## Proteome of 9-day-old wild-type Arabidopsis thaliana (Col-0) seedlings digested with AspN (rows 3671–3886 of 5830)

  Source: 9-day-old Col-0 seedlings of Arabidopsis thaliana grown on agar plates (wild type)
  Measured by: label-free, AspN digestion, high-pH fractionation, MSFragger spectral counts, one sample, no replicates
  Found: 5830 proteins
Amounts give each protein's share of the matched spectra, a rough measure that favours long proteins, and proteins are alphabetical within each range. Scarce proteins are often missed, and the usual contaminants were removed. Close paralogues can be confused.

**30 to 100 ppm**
  Indole-3-acetaldehyde oxidase (AAO2)
  Protein ACTIVITY OF BC1 COMPLEX KINASE 1, chloroplastic (ABC1K1)
  ABC transporter G family member 3 (ABCG3)
  ABC transporter I family member 10 (ABCI10)
  Acetyl-coenzyme A synthetase, chloroplastic/glyoxysomal (ACS)
  Actin-depolymerizing factor 10 (ADF10)
  Protein argonaute 2 (AGO2)
  PHD finger protein ALFIN-LIKE 3 (AL3)
  Aldehyde dehydrogenase family 3 member I1, chloroplastic (ALDH3I1)
  DNA N(6)-methyladenine demethylase ALKBH1A (ALKBH1A)
  THO complex subunit 4D (ALY4)
  C-terminal binding protein AN (AN)
  Protein ALTERED SEED GERMINATION 2 (ASG2)
  AAA+ ATPase domain-containing protein (At1g02890)
  Uncharacterized protein At1g03900 (At1g03900)
  1-aminocyclopropane-1-carboxylate oxidase homolog 3 (At1g06650)
  G-type lectin S-receptor-like serine/threonine-protein kinase At1g11330 (At1g11330)
  Putative methyltransferase At1g22800, mitochondrial (At1g22800)
  T-complex protein 11 (At1g22930)
  3-oxoacyl-[acyl-carrier-protein] reductase, chloroplastic (At1g24360)
  SIT4 phosphatase-associated family protein (At1g30470)
  Leucine-rich repeat (LRR) family protein (At1g33590)
  T12C22.21 protein (At1g44920)
  AT1G53400 protein (At1g53400)
  Probable LRR receptor-like serine/threonine-protein kinase At1g53440 (At1g53440)
  Ankyrin repeat family protein (At1g62050)
  W2 domain-containing protein (At1g65220)
  (thale cress) hypothetical protein (At1g69210)
  Transducin family protein / WD-40 repeat family protein (At1g71840)
  Pentatricopeptide repeat-containing protein At1g80150, mitochondrial (At1g80150)
  At2g03780 (At2g03780)
  Pre-mRNA-splicing factor SYF2 (At2g16860)
  Afadin/alpha-actinin-binding protein (At2g18876)
  Cytochrome oxidase complex assembly protein (At2g20390)
  Uncharacterized protein At2g38710 (At2g38710)
  (thale cress) hypothetical protein (At2g40085)
  Eukaryotic translation initiation factor 2 subunit alpha homolog (At2g40290)
  Uncharacterized protein At2g42710 (At2g42710)
  Adenine nucleotide alpha hydrolases-like superfamily protein (At2g47710)
  NHL domain-containing protein (At3g14860)
  Leucine-rich repeat (LRR) family protein (At3g15410)
  Dienelactone hydrolase domain-containing protein (At3g23600)
  Uncharacterized membrane protein At3g27390 (At3g27390)
  Probably inactive leucine-rich repeat receptor-like protein kinase At3g28040 (At3g28040)
  Thiol protease aleurain-like (At3g45310)
  Serine/arginine-rich splicing factor (At3g48120)
  Enoyl reductase (ER) domain-containing protein (At3g56460)
  Putative zinc-finger protein (At3g62240)
  non-specific serine/threonine protein kinase (At3g63260)
  NADH dehydrogenase [ubiquinone] flavoprotein 2, mitochondrial (At4g02580)
  tRNA wybutosine-synthesizing protein 2/3/4 (At4g04670)
  Maspardin (At4g12230)
  (thale cress) hypothetical protein (At4g14930)
  HSR201 like protein (At4g15390)
  PPPDE domain-containing protein (At4g25680)
  Aspartate--tRNA ligase 1, cytoplasmic (At4g26870)
  Uncharacterized protein At4g31340 (At4g31340)
  (thale cress) hypothetical protein (At5g12320)
  DEUBAD domain-containing protein (At5g13950)
  Protein FAF-like, chloroplastic (At5g22090)
  Probable receptor-like protein kinase At5g24010 (At5g24010)
  PhoD-like phosphatase metallophosphatase domain-containing protein (At5g42370)
  Rubredoxin-like superfamily protein (At5g51010)
  polynucleotide adenylyltransferase (At5g53770)
  K-stimulated pyrophosphate-energized sodium pump protein (At5g59960)
  Protein ecdysoneless homolog (At5g65490)
  BLOC-1-related complex subunit 5 (At5g66290)
  leucine zipper-EF-hand-containing transmembrane protein 1 (AtLETM1)
  RNApolymerase 14 kDa subunit (ATRPAC14)
  Copper transport protein ATX1 (ATX1)
  Auxilin-like protein 1 (AUL1)
  Beta carbonic anhydrase 6, mitochondrial (BCA6)
  Beta-glucosidase 42 (BGLU42)
  Transcription factor bHLH3 (BHLH3)
  Chromatin structure-remodeling complex protein BSH (BSH)
  Serine/threonine-protein kinase BSK3 (BSK3)
  Protein COFACTOR ASSEMBLY OF COMPLEX C SUBUNIT B CCB4, chloroplastic (CCB4)
  CRM family member subfamily 4 (CFM4)
  Probable pectin methylesterase CGR3 (CGR3)
  Probable ATP-dependent DNA helicase CHR12 (CHR12)
  Chaperone protein ClpB4, mitochondrial (CLPB4)
  Calcium-binding protein CML24 (CML24)
  Calcium-binding protein CML42 (CML42)
  Conserved oligomeric Golgi complex subunit 2 (COG2)
  2-methoxy-6-polyprenyl-1,4-benzoquinol methylase, mitochondrial (COQ5)
  COR15A
  Cytochrome c oxidase subunit 6b-1 (COX6B-1)
  Calcium-dependent protein kinase 9 (CPK9)
  Cleavage and polyadenylation specificity factor subunit 2 (CPSF100)
  12S seed storage protein CRB (CRB)
  CTF2B
  Protein CURVATURE THYLAKOID 1D, chloroplastic (CURT1D)
  3-ketoacyl-CoA synthase 6 (CUT1)
  Probable carboxylesterase 18 (CXE18)
  Cyclin-T1-5 (CYCT1-5)
  Peptidyl-prolyl cis-trans isomerase CYP65 (CYP65)
  Protein DAMAGED DNA-BINDING 2 (DDB2)
  Protein DGS1, mitochondrial (DGS1)
  DJ-1 protein homolog E (DJ1E)
  DWARF AND YELLOW 1 (DY1)
  plant-specific dual-specificity tyrosine phosphorylation-regulated kinase 2B (DYRKP-2B)
  Protein ENDOPLASMIC RETICULUM-ARRESTED PEN3 (EAP3)
  Calcium-transporting ATPase 1, endoplasmic reticulum-type (ECA1)
  Protein EARLY FLOWERING 4 (ELF4)
  Pentatricopeptide repeat-containing protein At1g30610, chloroplastic (EMB2279)
  Endochitinase EP3 (EP3)
  Protein EARLY-RESPONSIVE TO DEHYDRATION 7, chloroplastic (ERD7)
  Histone-lysine N-methyltransferase EZA1 (EZA1)
  Bifunctional riboflavin kinase/FMN phosphatase (FHY)
  GTPase?activating protein SH3-domain?binding protein like (G3BP-like)
  GATA transcription factor 25 (GATA25)
  Guanine nucleotide-binding protein subunit beta (GB1)
  Golgin candidate 4 (GC4)
  GlcCer-degrading enzyme (glucosylceramidase) 3 (GCD3)
  G-patch domain-containing protein 1 (GDP1)
  Indole-3-acetic acid-amido synthetase GH3.6 (GH3.6)
  ARF guanine-nucleotide exchange factor GNOM (GN)
  GCN5-related N-acetyltransferase 3, chloroplastic (GNAT3)
  Probable glutathione peroxidase 8 (GPX8)
  Glutathione S-transferase F7 (GSTF7)
  Glutathione S-transferase U22 (GSTU22)
  Transcription factor GTE3, chloroplastic (GTE3)
  WD repeat-containing protein GTS1 (GTS1)
  Histone deacetylase HDT3 (HDT3)
  Glutamyl-tRNA reductase 1, chloroplastic (HEMA1)
  Hypoxanthine-guanine phosphoribosyltransferase (HGPT)
  Heavy metal-associated isoprenylated plant protein 25 (HIPP25)
  high mobility group A5 (HON5)
  Non-canonical heme oxygenase HOZ, chloroplastic (HOZ)
  Chloroplastic import inner membrane translocase subunit HP30-2 (HP30-2)
  Heat stress transcription factor A-1a (HSFA1A)
  Probable acyl-CoA dehydrogenase IBR3 (IBR3)
  Probable isoprenylcysteine alpha-carbonyl methylesterase ICMEL1 (ICMEL1)
  Inositol-3-phosphate synthase isozyme 1 (IPS1)
  Jasmonoyl--L-amino acid synthetase JAR1 (JAR1)
  Lysine-specific demethylase JMJ21 (JMJ21)
  Probable esterase KAI2 (KAI2)
  3-oxoacyl-[acyl-carrier-protein] synthase, mitochondrial (KAS)
  Importin subunit beta-1 (KPNB1)
  Protein LHY (LHY)
  Extradiol ring-cleavage dioxygenase (LIGB)
  Protein LOW PSII ACCUMULATION 1, chloroplastic (LPA1)
  Microtubule-associated protein 70-3 (MAP70.3)
  Inositol oxygenase 2 (MIOX2)
  Folate synthesis bifunctional protein, mitochondrial (MitHPPK/DHPS)
  Mitochondrial Nuclease2 (MNU2)
  Mitogen-activated protein kinase 8 (MPK8)
  PLANT-UNIQUE RAB5 EFFECTOR 2, modified transport to the vacuole 9 (MTV9)
  N-terminal acetyltransferase A complex catalytic subunit NAA10 (NAA10)
  Protein NETWORKED 2D (NET2D)
  nuclear factor Y, subunit C11 (NF-YC11)
  Deaminated glutathione amidase, chloroplastic/cytosolic (NLP2)
  Novel plant SNARE 11 (NPSN11)
  Nuclear pore complex protein NUP98A (NUP98A)
  Outer envelope pore protein 16-2, chloroplastic (OEP162)
  O-fucosyltransferase 35 (OFUT35)
  NADP-dependent alkenal double bond reductase P2 (P2)
  Probable prolyl 4-hydroxylase 7 (P4H7)
  Protein PECTIC ARABINOGALACTAN SYNTHESIS-RELATED (PAGR)
  Protein ADP-ribosyltransferase PARP3 (PARP3)
  Plant-specific TFIIB-related protein 1 (PBRP1)
  Sister chromatid cohesion protein PDS5 homolog E (PDS5E)
  Peroxidase 15 (PER15)
  Peroxidase 47 (PER47)
  Photosynthetic NDH subunit of subcomplex B 4, chloroplastic (PNSB4)
  Potassium transporter 2 (POT2)
  Probable protein arginine N-methyltransferase 6 (PRMT6)
  Photosystem I P700 chlorophyll a apoprotein A1 (psaA)
  Protein disulfide isomerase pTAC5, chloroplastic (PTAC5)
  Mitochondrial uncoupling protein 5 (PUMP5)
  Probable pectin methyltransferase QUA3 (QUA3)
  Rhomboid-like protein 15 (RBL15)
  Protein RER1C (RER1C)
  DEAD-box ATP-dependent RNA helicase 47, mitochondrial (RH47)
  Trifunctional UDP-glucose 4,6-dehydratase/UDP-4-keto-6-deoxy-D-glucose 3,5-epimerase/UDP-4-keto-L-rhamnose-reductase RHM2 (RHM2)
  Receptor-like protein 51 (RLP51)
  Protein RMD5 homolog (RMD5)
  LRR receptor-like serine/threonine-protein kinase RPK2 (RPK2)
  Disease resistance RPP13-like protein 4 (RPP13L4)
  Small ribosomal subunit protein uS15y (RPS13B)
  Small ribosomal subunit protein eS4x (RPS4D)
  26S proteasome regulatory subunit 6A homolog B (RPT5B)
  Subtilisin-like protease SBT5.6 (SBT5.6)
  Stomatal closure-related actin-binding protein 1 (SCAB1)
  Short-chain dehydrogenase reductase 3a (SDR3a)
  Protein transport protein SEC23 F (SEC23F)
  Protein SICKLE (SIC)
  24-methylenesterol C-methyltransferase 2 (SMT2)
  Suppressor of mec-8 and unc-52 protein homolog 2 (SMU2)
  Paired amphipathic helix protein Sin3-like 4 (SNL4)
  Sorting nexin 1 (SNX1)
  Cytosolic sulfotransferase 11 (SOT11)
  Rhodanese-like domain-containing protein 4A, chloroplastic (STR4A)
  Rhodanese-like domain-containing protein 8, chloroplastic (STR8)
  Serine/threonine-protein kinase STY8 (STY8)
  Sucrose synthase 6 (SUS6)
  Histone-lysine N-methyltransferase, H3 lysine-9 specific SUVH3 (SUVH3)
  SWR1 complex subunit 2 (SWC2)
  Sec-independent protein translocase protein TATC, chloroplastic (TATC)
  Protein THALLO (THAL)
  Transketolase-2, chloroplastic (TKL-2)
  Translocase of chloroplast 33, chloroplastic (TOC33)
  Mitochondrial import receptor subunit TOM9-2 (TOM9-2)
  DNA topoisomerase 2 (TOP2)
  tetratricopeptide repeat 16, DNA J protein C31 (TPR16)
  Probable alpha,alpha-trehalose-phosphate synthase [UDP-forming] 8 (TPS8)
  Splicing factor U2af small subunit A (U2AF35A)
  Ubiquitin carboxyl-terminal hydrolase 7 (UBP7)
  UDP-glycosyltransferase 75C1 (UGT75C1)
  UDP-rhamnose/UDP-galactose transporter 1 (URGT1)
  Vegetative storage protein 1 (VSP1)
  Thioredoxin-like 3-2, chloroplastic (WCRKC2)
  Probable WRKY transcription factor 32 (WRKY32)
  Cysteine protease XCP1 (XCP1)
  DNA-repair protein XRCC1 (XRCC1)
  Protein YLS7 (YLS7)